Small molecules in developing maize kernels 14 days after pollination (negative-ion LC-MS)

Kernels were taken 14 days after pollination from maize plants grown in a controlled-environment facility at normal temperatures (28 °C day, 17 °C night). Extracts were profiled by reversed-phase liquid chromatography with high-resolution mass spectrometry in negative ion mode. Compounds were named from mass and retention time, so the identities are putative.

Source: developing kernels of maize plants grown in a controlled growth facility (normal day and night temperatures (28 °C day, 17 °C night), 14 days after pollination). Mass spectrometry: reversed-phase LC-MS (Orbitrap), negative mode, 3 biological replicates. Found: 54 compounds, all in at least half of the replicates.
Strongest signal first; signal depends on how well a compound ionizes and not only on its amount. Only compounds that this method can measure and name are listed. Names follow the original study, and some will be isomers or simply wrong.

| Rank | Molecule |
| --- | --- |
| 1 | Malic acid |
| 2 | Citric acid |
| 3 | Glutamic acid |
| 4 | Succinic acid |
| 5 | Aspartic acid |
| 6 | Hexose |
| 7 | Disaccharide |
| 8 | UMP |
| 9 | 2-Phosphoglyceric acid |
| 10 | Glutathione |
| 11 | Glucose 6-phosphate or Fructose 6-phosphate |
| 12 | Glyceraldehyde |
| 13 | Gluconic acid or Gulonolactone |
| 14 | 6-Phosphogluconic acid |
| 15 | Glutamine |
| 16 | AMP |
| 17 | Uridine |
| 18 | Maleic acid |
| 19 | Threonine or Homoserine |
| 20 | Glycerol 2-phosphate or Glycerol 3-phosphate |
| 21 | UDP |
| 22 | Tyrosine |
| 23 | Pyroglutamic acid |
| 24 | Isocitric acid |
| 25 | Ribose 5-phosphate |
| 26 | Glucuronic acid or Glucuronolactone or Galacturonic acid |
| 27 | 2-Oxoglutaric acid |
| 28 | ADP |
| 29 | Methionine |
| 30 | Sarcosine |
| 31 | Guanosine |
| 32 | Glyceric acid |
| 33 | Glucaric acid |
| 34 | Quinic acid |
| 35 | Glycolic acid |
| 36 | GMP |
| 37 | Adenine |
| 38 | Glutaric acid |
| 39 | Tryptophan |
| 40 | Uracil |
| 41 | CMP |
| 42 | 3-Methyl-2-oxovaleric acid |
| 43 | Uric acid |
| 44 | Pentitol |
| 45 | CDP |
| 46 | N-Acetyllysine |
| 47 | 3-(2-Hydroxyphenyl)propanoic acid |
| 48 | Malonic acid |
| 49 | Shikimic acid |
| 50 | Guanine |
| 51 | 2,3-Dihydroxybenzoic acid |
| 52 | Pantothenic acid |
| 53 | N-Methylglutamic acid |
| 54 | Cysteinylglycine |

Organic acids lead the list, with malate and citrate first, followed by glutamate, succinate and aspartate. Glycolytic and pentose phosphate intermediates such as 2-phosphoglycerate, hexose phosphates and 6-phosphogluconate are also prominent. Negative ionization favours carboxylic acids and phosphates, so neutral sugars are under-represented compared with their real amounts.